# ADSS2, Adenylosuccinate synthetase isozyme 2 in Felis catus

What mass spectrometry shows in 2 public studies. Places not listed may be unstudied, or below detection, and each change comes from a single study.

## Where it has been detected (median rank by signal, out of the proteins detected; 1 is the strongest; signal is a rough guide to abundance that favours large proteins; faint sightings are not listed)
* oocytes; #760 of 3200 (1 study)
* renal cortex; #720 of 2600 (1 study)
* renal medulla; #960 of 2400 (1 study)